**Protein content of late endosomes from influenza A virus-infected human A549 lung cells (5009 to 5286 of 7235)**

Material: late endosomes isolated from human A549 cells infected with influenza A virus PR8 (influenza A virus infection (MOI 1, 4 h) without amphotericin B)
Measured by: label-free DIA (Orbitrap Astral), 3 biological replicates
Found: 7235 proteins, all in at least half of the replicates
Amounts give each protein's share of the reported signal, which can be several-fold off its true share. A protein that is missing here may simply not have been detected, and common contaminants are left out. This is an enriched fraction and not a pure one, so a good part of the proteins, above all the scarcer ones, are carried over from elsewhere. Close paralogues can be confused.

FXN (Frataxin, mitochondrial): 8.4 ppm, usual location: mitochondrion and cytoplasm; GLYR1 (Cytokine-like nuclear factor N-PAC): 8.4 ppm, usual location: nucleus and chromosome; TJAP1 (Tight junction-associated protein 1): 8.4 ppm, usual location: Golgi and cell junction; HSDL2 (Hydroxysteroid dehydrogenase-like protein 2): 8.4 ppm, usual location: peroxisome and mitochondrion; ALPK1 (Alpha-protein kinase 1): 8.4 ppm, usual location: cytoplasm and cytosol; TCTN3 (Tectonic-3): 8.4 ppm, usual location: membrane; ATP5MF (ATP synthase F(0) complex subunit f, mitochondrial): 8.4 ppm, usual location: mitochondrion; THOC1 (THO complex subunit 1): 8.3 ppm, usual location: nucleus and nucleoplasm; PTPN21 (Tyrosine-protein phosphatase non-receptor type 21): 8.3 ppm, usual location: cytoplasm and cytoskeleton; INTS14 (Integrator complex subunit 14): 8.3 ppm, usual location: nucleus; YOD1 (Ubiquitin thioesterase OTU1): 8.3 ppm, usual location: cytoplasm; NBEAL2 (Neurobeachin-like protein 2): 8.3 ppm, usual location: endoplasmic reticulum; SLC45A4 (Solute carrier family 45 member 4): 8.3 ppm, usual location: membrane; PLA2G4E (Cytosolic phospholipase A2 epsilon): 8.3 ppm, usual location: cytoplasm and cytosol; KCNH1 (Voltage-gated delayed rectifier potassium channel KCNH1): 8.3 ppm, usual location: cell membrane and nucleus; SARM1 (NAD(+) hydrolase SARM1): 8.3 ppm, usual location: cytoplasm and cell projection; QPCT (Glutaminyl-peptide cyclotransferase): 8.3 ppm, usual location: secreted; WIPF2 (WAS/WASL-interacting protein family member 2): 8.3 ppm, usual location: cytoplasm and cytoskeleton.
BTF3L4 (Transcription factor BTF3 homolog 4): 8.3 ppm; LRFN3 (Leucine-rich repeat and fibronectin type-III domain-containing protein 3): 8.3 ppm, usual location: cell membrane and cell projection; CHST12 (Carbohydrate sulfotransferase 12): 8.3 ppm, usual location: Golgi; PTBP3 (Polypyrimidine tract-binding protein 3): 8.3 ppm; NFKB1 (Nuclear factor NF-kappa-B p105 subunit): 8.3 ppm, usual location: cytoplasm and nucleus; SORBS3 (Vinexin): 8.3 ppm, usual location: cell junction and cytoplasm; CDK12 (Cyclin-dependent kinase 12): 8.3 ppm, usual location: nucleus; ZFYVE16 (Zinc finger FYVE domain-containing protein 16): 8.2 ppm, usual location: cytoplasm and early endosome membrane; PPP1R12C (Protein phosphatase 1 regulatory subunit 12C): 8.2 ppm, usual location: cytoplasm and cytoskeleton; PDRG1 (p53 and DNA damage-regulated protein 1): 8.2 ppm, usual location: cytoplasm; RPS29 (Small ribosomal subunit protein uS14): 8.2 ppm, usual location: cytoplasm and cytosol; FAM114A1 (Protein NOXP20): 8.2 ppm, usual location: cytoplasm; BOP1 (Ribosome biogenesis protein BOP1): 8.2 ppm, usual location: nucleus and nucleolus; ABTB2 (Ankyrin repeat and BTB/POZ domain-containing protein 2): 8.2 ppm; ARID1B (AT-rich interactive domain-containing protein 1B): 8.2 ppm, usual location: nucleus; PTPN14 (Tyrosine-protein phosphatase non-receptor type 14): 8.2 ppm, usual location: cytoplasm and cytoskeleton; ADGRE2 (Adhesion G protein-coupled receptor E2): 8.2 ppm, usual location: cell membrane and cell projection; ADCY7 (Adenylate cyclase type 7): 8.2 ppm, usual location: membrane.
MFSD14A (Hippocampus abundant transcript 1 protein): 8.2 ppm, usual location: membrane; MRPL13 (Large ribosomal subunit protein uL13m): 8.2 ppm, usual location: mitochondrion; BDH2 (Dehydrogenase/reductase SDR family member 6): 8.2 ppm, usual location: cytoplasm; ZFYVE27 (Protrudin): 8.2 ppm, usual location: recycling endosome membrane and endoplasmic reticulum; TRRAP (Transformation/transcription domain-associated protein): 8.2 ppm, usual location: nucleus; L3HYPDH (Trans-3-hydroxy-L-proline dehydratase): 8.2 ppm; HHIP (Hedgehog-interacting protein): 8.2 ppm, usual location: cell membrane and secreted; NDUFS4 (NADH dehydrogenase [ubiquinone] iron-sulfur protein 4, mitochondrial): 8.2 ppm, usual location: mitochondrion; PIK3C2B (Phosphatidylinositol 4-phosphate 3-kinase C2 domain-containing subunit beta): 8.2 ppm, usual location: microsome and cell membrane; WDR3 (WD repeat-containing protein 3): 8.2 ppm, usual location: nucleus and nucleolus; LONP2 (Lon protease homolog 2, peroxisomal): 8.2 ppm, usual location: peroxisome; SNRPE (Small nuclear ribonucleoprotein E): 8.2 ppm, usual location: cytoplasm and cytosol; BOLA2 (BolA-like protein 2): 8.2 ppm, usual location: cytoplasm and nucleus; FAM50A (Protein FAM50A): 8.2 ppm, usual location: nucleus; RBMS1 (RNA-binding motif, single-stranded-interacting protein 1): 8.2 ppm, usual location: nucleus; PRPSAP1 (Phosphoribosyl pyrophosphate synthase-associated protein 1): 8.2 ppm; LRRC41 (Leucine-rich repeat-containing protein 41): 8.2 ppm; DNAJB9 (DnaJ homolog subfamily B member 9): 8.1 ppm, usual location: endoplasmic reticulum.
CEP250 (Centrosome-associated protein CEP250): 8.1 ppm, usual location: cytoplasm and perinuclear region; EIF4A2 (Eukaryotic initiation factor 4A-II): 8.1 ppm; HECTD3 (E3 ubiquitin-protein ligase HECTD3): 8.1 ppm, usual location: cytoplasm and perinuclear region; OGFOD3 (2-oxoglutarate and iron-dependent oxygenase domain-containing protein 3): 8.1 ppm, usual location: membrane; MAP3K3 (Mitogen-activated protein kinase kinase kinase 3): 8.1 ppm; UBE2R2 (Ubiquitin-conjugating enzyme E2 R2): 8.1 ppm; VWA5B2 (von Willebrand factor A domain-containing protein 5B2): 8.1 ppm; MRPS15 (Small ribosomal subunit protein uS15m): 8.1 ppm, usual location: mitochondrion; SLC39A3 (Zinc transporter ZIP3): 8.1 ppm, usual location: cell membrane and apical cell membrane; ERAL1 (GTPase Era, mitochondrial): 8.1 ppm, usual location: mitochondrion; GFM2 (Ribosome-releasing factor 2, mitochondrial): 8.1 ppm, usual location: mitochondrion; CCN2 (CCN family member 2): 8.1 ppm, usual location: secreted and extracellular space; ZFR (Zinc finger RNA-binding protein): 8.1 ppm, usual location: nucleus and cytoplasm; C6orf120 (UPF0669 protein C6orf120): 8.1 ppm, usual location: secreted; TTC28 (Tetratricopeptide repeat protein 28): 8.1 ppm, usual location: cytoplasm and cytoskeleton; FASTKD2 (FAST kinase domain-containing protein 2, mitochondrial): 8.1 ppm, usual location: mitochondrion; ARMT1 (Damage-control phosphatase ARMT1): 8.1 ppm; PPIL4 (Peptidyl-prolyl cis-trans isomerase-like 4): 8.1 ppm, usual location: nucleus.
PTEN (Phosphatidylinositol 3,4,5-trisphosphate 3-phosphatase and dual-specificity protein phosphatase PTEN): 8 ppm, usual location: cytoplasm and nucleus; TASOR (Protein TASOR): 8 ppm, usual location: nucleus and chromosome; ZCCHC8 (Zinc finger CCHC domain-containing protein 8): 8 ppm, usual location: nucleus and nucleoplasm; MRPL23 (Large ribosomal subunit protein uL23m): 8 ppm, usual location: mitochondrion; JMY (Junction-mediating and -regulatory protein): 8 ppm, usual location: nucleus and cytoplasmic vesicle; DYM (Dymeclin): 8 ppm, usual location: cytoplasm and Golgi; MRI1 (Methylthioribose-1-phosphate isomerase): 8 ppm, usual location: nucleus and cytoplasm; NAT8L (N-acetylaspartate synthetase): 8 ppm, usual location: cytoplasm and microsome membrane; BYSL (Bystin): 8 ppm, usual location: cytoplasm and nucleus; GTF3C5 (General transcription factor 3C polypeptide 5): 8 ppm, usual location: nucleus; DCAF8 (DDB1- and CUL4-associated factor 8): 8 ppm, usual location: nucleus and cytoplasm; MGAT5B (Alpha-1,6-mannosylglycoprotein 6-beta-N-acetylglucosaminyltransferase B): 8 ppm, usual location: Golgi; PPP1R2 (Protein phosphatase inhibitor 2): 8 ppm; DLG3 (Disks large homolog 3): 8 ppm; DCTN5 (Dynactin subunit 5): 8 ppm, usual location: cytoplasm and cytoskeleton; PCDHB5 (Protocadherin beta-5): 8 ppm, usual location: cell membrane; FZD3 (Frizzled-3): 8 ppm, usual location: membrane and cell membrane; TRIM59 (Tripartite motif-containing protein 59): 8 ppm, usual location: endoplasmic reticulum.
ATP5IF1 (ATPase inhibitor, mitochondrial): 8 ppm, usual location: mitochondrion; ERMAP (Erythroid membrane-associated protein): 8 ppm, usual location: cell membrane and cytoplasm; MOCS3 (Adenylyltransferase and sulfurtransferase MOCS3): 8 ppm, usual location: cytoplasm and cytosol; HSD17B7 (3-keto-steroid reductase/17-beta-hydroxysteroid dehydrogenase 7): 8 ppm, usual location: endoplasmic reticulum; CCNB1 (G2/mitotic-specific cyclin-B1): 8 ppm, usual location: cytoplasm and nucleus; PEX14 (Peroxisomal membrane protein PEX14): 8 ppm, usual location: peroxisome; LRRFIP2 (Leucine-rich repeat flightless-interacting protein 2): 8 ppm; COL5A2 (Collagen alpha-2(V) chain): 7.9 ppm, usual location: secreted and extracellular space; ATP2A3 (Sarcoplasmic/endoplasmic reticulum calcium ATPase 3): 7.9 ppm, usual location: nucleus and endoplasmic reticulum; A8K5C2 (MTOR-associated protein MEAK7): 7.9 ppm; ARHGEF18 (Rho guanine nucleotide exchange factor 18): 7.9 ppm, usual location: cytoplasm and cytoskeleton; GSAP (Gamma-secretase-activating protein): 7.9 ppm, usual location: Golgi; TRAPPC5 (Trafficking protein particle complex subunit 5): 7.9 ppm, usual location: Golgi and endoplasmic reticulum; DHX57 (Putative ATP-dependent RNA helicase DHX57): 7.9 ppm; PYM1 (Partner of Y14 and mago): 7.9 ppm, usual location: cytoplasm and nucleus; PDGFD (Platelet-derived growth factor D): 7.9 ppm, usual location: secreted; NHSL1 (NHS-like protein 1): 7.9 ppm; PCCB (Propionyl-CoA carboxylase beta chain, mitochondrial): 7.9 ppm, usual location: mitochondrion.
SNX14 (Sorting nexin-14): 7.9 ppm, usual location: lysosome and late endosome membrane; DNAJC21 (DnaJ homolog subfamily C member 21): 7.9 ppm, usual location: cytoplasm and nucleus; PSAPL1 (Proactivator polypeptide-like 1): 7.9 ppm, usual location: secreted; PPIH (Peptidyl-prolyl cis-trans isomerase H): 7.9 ppm, usual location: nucleus and cytoplasm; RAB30 (Ras-related protein Rab-30): 7.9 ppm, usual location: membrane and Golgi; ELP5 (Elongator complex protein 5): 7.9 ppm, usual location: nucleus and cytoplasm; FBRS (Probable fibrosin-1): 7.9 ppm; ASMTL (Probable bifunctional dTTP/UTP pyrophosphatase/methyltransferase protein): 7.9 ppm; TCEA1 (Transcription elongation factor A protein 1): 7.9 ppm, usual location: nucleus; PC (Pyruvate carboxylase, mitochondrial): 7.9 ppm, usual location: mitochondrion; NXPE3 (NXPE family member 3): 7.9 ppm, usual location: secreted; MOCOS (Molybdenum cofactor sulfurase): 7.9 ppm; EMC10 (ER membrane protein complex subunit 10): 7.9 ppm, usual location: endoplasmic reticulum and secreted; AVEN (Cell death regulator Aven): 7.9 ppm, usual location: endomembrane system; SEMA4F (Semaphorin-4F): 7.9 ppm, usual location: cell membrane and postsynaptic density; MRPS10 (Small ribosomal subunit protein uS10m): 7.8 ppm, usual location: mitochondrion; LPIN1 (Phosphatidate phosphatase LPIN1): 7.8 ppm, usual location: cytoplasm and cytosol; SGSM3 (Small G protein signaling modulator 3): 7.8 ppm, usual location: cytoplasm.
LIG1 (DNA ligase 1): 7.8 ppm, usual location: nucleus; CEBPZ (CCAAT/enhancer-binding protein zeta): 7.8 ppm, usual location: nucleus; PDHX (Pyruvate dehydrogenase protein X component, mitochondrial): 7.8 ppm, usual location: mitochondrion; OPLAH (5-oxoprolinase): 7.8 ppm, usual location: cytoplasm and cytosol; IKBKG (NF-kappa-B essential modulator): 7.8 ppm, usual location: cytoplasm and nucleus; CENPF (Centromere protein F): 7.8 ppm, usual location: cytoplasm and perinuclear region; BCAR3 (Breast cancer anti-estrogen resistance protein 3): 7.8 ppm, usual location: cytoplasm and cell junction; PARVB (Beta-parvin): 7.8 ppm, usual location: cell junction and focal adhesion; DHRS4 (Dehydrogenase/reductase SDR family member 4): 7.8 ppm, usual location: peroxisome and nucleus; RAD21 (Double-strand-break repair protein rad21 homolog): 7.8 ppm, detected in 2 of 3, usual location: nucleus and chromosome; NKRF (NF-kappa-B-repressing factor): 7.8 ppm, usual location: nucleus and nucleolus; ANKRD50 (Ankyrin repeat domain-containing protein 50): 7.8 ppm, usual location: endosome; GTF2F1 (General transcription factor IIF subunit 1): 7.8 ppm, usual location: nucleus; CGN (Cingulin): 7.8 ppm, usual location: cell junction and tight junction; WTAP (Pre-mRNA-splicing regulator WTAP): 7.8 ppm, usual location: nucleus and nucleoplasm; CHERP (Calcium homeostasis endoplasmic reticulum protein): 7.8 ppm, usual location: cytoplasm and perinuclear region; ME3 (NADP-dependent malic enzyme, mitochondrial): 7.8 ppm, usual location: mitochondrion; C19orf25 (UPF0449 protein C19orf25): 7.8 ppm.
RPRD1B (Regulation of nuclear pre-mRNA domain-containing protein 1B): 7.8 ppm, usual location: nucleus; RIPK4 (Receptor-interacting serine/threonine-protein kinase 4): 7.8 ppm, usual location: cytoplasm and membrane; MYOM2 (Myomesin-2): 7.8 ppm, usual location: cytoplasm and myofibril; MRPL58 (Large ribosomal subunit protein mL62): 7.8 ppm, usual location: mitochondrion; CXorf38 (Uncharacterized protein CXorf38): 7.8 ppm; IFT74 (Intraflagellar transport protein 74 homolog): 7.8 ppm, usual location: cell projection and cilium; RASGEF1A (Ras-GEF domain-containing family member 1A): 7.8 ppm; ACBD6 (Acyl-CoA-binding domain-containing protein 6): 7.8 ppm, usual location: cytoplasm and nucleus; OTUD7B (OTU domain-containing protein 7B): 7.7 ppm, usual location: cytoplasm and nucleus; ACTR1B (Beta-centractin): 7.7 ppm, usual location: cytoplasm and cytoskeleton; KIF21A (Kinesin-like protein KIF21A): 7.7 ppm, usual location: cytoplasm and cytoskeleton; DOP1B (Protein DOP1B): 7.7 ppm, usual location: early endosome membrane and Golgi; RNF20 (E3 ubiquitin-protein ligase BRE1A): 7.7 ppm, usual location: nucleus; AAK1 (AP2-associated protein kinase 1): 7.7 ppm, usual location: cell membrane and membrane; CTDSPL2 (CTD small phosphatase-like protein 2): 7.7 ppm; COL5A1 (Collagen alpha-1(V) chain): 7.7 ppm, usual location: secreted and extracellular space; MTUS1 (Microtubule-associated tumor suppressor 1): 7.7 ppm, usual location: mitochondrion and Golgi; COMMD6 (COMM domain-containing protein 6): 7.7 ppm, usual location: nucleus and cytoplasm.
SULT2B1 (Sulfotransferase 2B1): 7.7 ppm, usual location: cytoplasm and cytosol; ARRDC2 (Arrestin domain-containing protein 2): 7.7 ppm; UBP1 (Upstream-binding protein 1): 7.7 ppm, usual location: nucleus; DDX49 (Probable ATP-dependent RNA helicase DDX49): 7.7 ppm, usual location: nucleus and nucleolus; TMEM63C (Osmosensitive cation channel TMEM63C): 7.7 ppm, usual location: endoplasmic reticulum and cell membrane; KGD4 (Alpha-ketoglutarate dehydrogenase component 4): 7.7 ppm, usual location: mitochondrion; TRIM34 (E3 ubiquitin-protein ligase TRIM34): 7.7 ppm, detected in 2 of 3, usual location: cytoplasm and mitochondrion; POLR2G (DNA-directed RNA polymerase II subunit RPB7): 7.7 ppm, usual location: nucleus; DMKN (Dermokine): 7.7 ppm, usual location: secreted; ALG13 (UDP-N-acetylglucosamine transferase subunit ALG13): 7.7 ppm, usual location: endoplasmic reticulum; IGF2BP2 (Insulin-like growth factor 2 mRNA-binding protein 2): 7.7 ppm, usual location: nucleus and cytoplasm; MRPS25 (Small ribosomal subunit protein mS25): 7.7 ppm, usual location: mitochondrion; GLE1 (mRNA export factor GLE1): 7.7 ppm, usual location: nucleus and cytoplasm; DMD (Dystrophin): 7.7 ppm, usual location: cell membrane and sarcolemma; PXN (Paxillin): 7.7 ppm, usual location: cytoplasm and cytoskeleton; PTDSS1 (Phosphatidylserine synthase 1): 7.7 ppm, usual location: endoplasmic reticulum; PEG10 (Retrotransposon-derived protein PEG10): 7.7 ppm, usual location: extracellular vesicle membrane and cytoplasm; PPP1R9A (Neurabin-1): 7.7 ppm, usual location: cytoplasm and cytoskeleton.
B4E022 (transketolase): 7.7 ppm; PANX1 (Pannexin-1): 7.7 ppm, usual location: cell membrane and endoplasmic reticulum; AP4S1 (AP-4 complex subunit sigma-1): 7.7 ppm, usual location: Golgi; MYO5B (Unconventional myosin-Vb): 7.6 ppm, usual location: cytoplasm; PKN3 (Serine/threonine-protein kinase N3): 7.6 ppm, usual location: nucleus and cytoplasm; IBTK (Inhibitor of Bruton tyrosine kinase): 7.6 ppm, usual location: cytoplasm and membrane; KHNYN (Protein KHNYN): 7.6 ppm; BCS1L (Mitochondrial chaperone BCS1): 7.6 ppm, usual location: mitochondrion; METAP1 (Methionine aminopeptidase 1): 7.6 ppm, usual location: cytoplasm; PDE12 (2',5'-phosphodiesterase 12): 7.6 ppm, usual location: mitochondrion; MSH3 (DNA mismatch repair protein Msh3): 7.6 ppm; ZCCHC2 (Zinc finger CCHC domain-containing protein 2): 7.6 ppm; PPIL3 (Peptidyl-prolyl cis-trans isomerase-like 3): 7.6 ppm; SLC16A5 (Monocarboxylate transporter 6): 7.6 ppm, usual location: cell membrane; HAS3 (Hyaluronan synthase 3): 7.6 ppm, usual location: cell membrane and Golgi; PEX3 (Peroxisomal biogenesis factor 3): 7.6 ppm, usual location: peroxisome; ALDH5A1 (Succinate-semialdehyde dehydrogenase, mitochondrial): 7.6 ppm, usual location: mitochondrion; EARS2 (Nondiscriminating glutamyl-tRNA synthetase EARS2, mitochondrial): 7.6 ppm, usual location: mitochondrion.
DNAJC19 (Mitochondrial import inner membrane translocase subunit TIM14): 7.6 ppm, usual location: mitochondrion; ABHD14A (Protein ABHD14A): 7.6 ppm, usual location: cytoplasm and membrane; FTSJ3 (pre-rRNA 2'-O-ribose RNA methyltransferase FTSJ3): 7.6 ppm, usual location: nucleus and nucleolus; LIMK1 (LIM domain kinase 1): 7.6 ppm, usual location: cytoplasm and nucleus; CENPV (Centromere protein V): 7.6 ppm; TTK (Dual specificity protein kinase TTK): 7.6 ppm; FHIP2B (FHF complex subunit HOOK-interacting protein 2B): 7.6 ppm; FBN2 (Fibrillin-2): 7.6 ppm, usual location: secreted and extracellular space; ANKRD2 (Ankyrin repeat domain-containing protein 2): 7.6 ppm, detected in 2 of 3, usual location: cytoplasm and myofibril; SEMA3A (Semaphorin-3A): 7.6 ppm, usual location: secreted; RASA2 (Ras GTPase-activating protein 2): 7.6 ppm, usual location: cytoplasm and perinuclear region; NAA35 (N-alpha-acetyltransferase 35, NatC auxiliary subunit): 7.6 ppm, usual location: cytoplasm; OSTC (Oligosaccharyltransferase complex subunit OSTC): 7.6 ppm, usual location: endoplasmic reticulum and membrane; SEL1L3 (Protein sel-1 homolog 3): 7.6 ppm, usual location: membrane; HSP90AA4P (Putative heat shock protein HSP 90-alpha A4): 7.6 ppm, usual location: cytoplasm; NDE1 (Nuclear distribution protein nudE homolog 1): 7.6 ppm, usual location: cytoplasm and cytoskeleton; HABP4 (Intracellular hyaluronan-binding protein 4): 7.5 ppm, usual location: nucleus and cytoplasm; POLDIP3 (Polymerase delta-interacting protein 3): 7.5 ppm, usual location: nucleus and cytoplasm.
NAXD (ATP-dependent (S)-NAD(P)H-hydrate dehydratase): 7.5 ppm, usual location: mitochondrion; PLPP5 (Phospholipid phosphatase 5): 7.5 ppm, usual location: cell membrane; NUP43 (Nucleoporin Nup43): 7.5 ppm, usual location: chromosome and centromere; C1RL (Complement C1r subcomponent-like protein): 7.5 ppm, usual location: secreted; RNMT (mRNA cap guanine-N(7) methyltransferase): 7.5 ppm, usual location: nucleus; RNF139 (E3 ubiquitin-protein ligase RNF139): 7.5 ppm, usual location: endoplasmic reticulum; TARS2 (Threonine--tRNA ligase, mitochondrial): 7.5 ppm, usual location: mitochondrion; TBC1D10A (TBC1 domain family member 10A): 7.5 ppm, usual location: cell projection and microvillus; ESYT3 (Extended synaptotagmin-3): 7.5 ppm, usual location: cell membrane and endoplasmic reticulum; GABPA (GA-binding protein alpha chain): 7.5 ppm, usual location: nucleus; FCGBP (IgGFc-binding protein): 7.5 ppm, usual location: secreted; MAPK3 (Mitogen-activated protein kinase 3): 7.5 ppm, usual location: cytoplasm and nucleus; PECR (Peroxisomal trans-2-enoyl-CoA reductase): 7.5 ppm, usual location: peroxisome; HMGCL (Hydroxymethylglutaryl-CoA lyase, mitochondrial): 7.5 ppm, usual location: mitochondrion and peroxisome; SMG1 (Serine/threonine-protein kinase SMG1): 7.5 ppm, usual location: nucleus and cytoplasm; NOL12 (Nucleolar protein 12): 7.5 ppm, usual location: nucleus and nucleolus; NPIPB11 (Nuclear pore complex-interacting protein family member B11): 7.5 ppm, usual location: membrane; DTNBP1 (Dysbindin): 7.5 ppm, usual location: cytoplasm and cytoplasmic vesicle membrane.
GNL1 (Guanine nucleotide-binding protein-like 1): 7.5 ppm; PEX1 (Peroxisomal ATPase PEX1): 7.5 ppm, usual location: cytoplasm and cytosol; FAM20C (Extracellular serine/threonine protein kinase FAM20C): 7.5 ppm, usual location: Golgi and secreted; METTL13 (eEF1A lysine and N-terminal methyltransferase): 7.5 ppm, usual location: cytoplasm and nucleus; SNRPB2 (U2 small nuclear ribonucleoprotein B''): 7.5 ppm, usual location: nucleus; CFH (Complement factor H): 7.4 ppm, usual location: secreted; MED24 (Mediator of RNA polymerase II transcription subunit 24): 7.4 ppm, usual location: nucleus; RNF19A (E3 ubiquitin-protein ligase RNF19A): 7.4 ppm, usual location: membrane and cytoplasm; KIF13A (Kinesin-like protein KIF13A): 7.4 ppm, usual location: cytoplasm and cytoskeleton; SCAF8 (SR-related and CTD-associated factor 8): 7.4 ppm, usual location: nucleus; UBXN6 (UBX domain-containing protein 6): 7.4 ppm, usual location: cytoplasm and cytosol; FER (Tyrosine-protein kinase Fer): 7.4 ppm, usual location: cytoplasm and cytoskeleton; ADGRG2 (Adhesion G-protein coupled receptor G2): 7.4 ppm, usual location: apical cell membrane; TRIM5 (Tripartite motif-containing protein 5): 7.4 ppm, usual location: cytoplasm and nucleus; SLU7 (Pre-mRNA-splicing factor SLU7): 7.4 ppm, usual location: nucleus and cytoplasm; TSC22D4 (TSC22 domain family protein 4): 7.4 ppm, usual location: nucleus and cytoplasm; LARP7 (La-related protein 7): 7.4 ppm, usual location: nucleus and nucleoplasm; PAFAH2 (Platelet-activating factor acetylhydrolase 2, cytoplasmic): 7.4 ppm, usual location: cytoplasm and membrane.
PHIP (PH-interacting protein): 7.4 ppm, usual location: nucleus; CPEB2 (Cytoplasmic polyadenylation element-binding protein 2): 7.4 ppm, usual location: cytoplasm; ASL (Argininosuccinate lyase): 7.4 ppm; HBS1L (HBS1-like protein): 7.4 ppm, usual location: cytoplasm; SLC29A2 (Equilibrative nucleoside transporter 2): 7.4 ppm, usual location: apical cell membrane and basolateral cell membrane; HDAC11 (Histone deacetylase 11): 7.4 ppm, usual location: nucleus; EIF2B3 (Translation initiation factor eIF2B subunit gamma): 7.4 ppm, usual location: cytoplasm and cytosol; DENND3 (DENN domain-containing protein 3): 7.3 ppm, usual location: cytoplasm; MDC1 (Mediator of DNA damage checkpoint protein 1): 7.3 ppm, usual location: nucleus and chromosome; NDUFA13 (NADH dehydrogenase [ubiquinone] 1 alpha subcomplex subunit 13): 7.3 ppm, usual location: mitochondrion and nucleus; GSDME (Gasdermin-E): 7.3 ppm, usual location: cell membrane and cytoplasm; NIP7 (60S ribosome subunit biogenesis protein NIP7 homolog): 7.3 ppm, usual location: nucleus and nucleolus; COX20 (Cytochrome c oxidase assembly protein COX20, mitochondrial): 7.3 ppm, usual location: mitochondrion; SLITRK5 (SLIT and NTRK-like protein 5): 7.3 ppm, usual location: membrane; PRICKLE2 (Prickle-like protein 2): 7.3 ppm, usual location: nucleus; CDK7 (Cyclin-dependent kinase 7): 7.3 ppm, usual location: nucleus and cytoplasm; KIF1A (Kinesin-like protein KIF1A): 7.3 ppm, usual location: cytoplasm and cytoskeleton; ARAP1 (Arf-GAP with Rho-GAP domain, ANK repeat and PH domain-containing protein 1): 7.3 ppm, usual location: cytoplasm and Golgi.
STK4 (Serine/threonine-protein kinase 4): 7.3 ppm, usual location: cytoplasm and nucleus; FA2H (Fatty acid 2-hydroxylase): 7.3 ppm, usual location: endoplasmic reticulum and microsome membrane; UBQLN4 (Ubiquilin-4): 7.3 ppm, usual location: nucleus and cytoplasm; KIFC1 (Kinesin-like protein KIFC1): 7.3 ppm, usual location: nucleus and cytoplasm; RIOK3 (Serine/threonine-protein kinase RIO3): 7.3 ppm, usual location: cytoplasm; L2HGDH (L-2-hydroxyglutarate dehydrogenase, mitochondrial): 7.3 ppm, usual location: mitochondrion; PGGT1B (Geranylgeranyl transferase type-1 subunit beta): 7.3 ppm; IL4R (Interleukin-4 receptor subunit alpha): 7.3 ppm, usual location: cell membrane and secreted.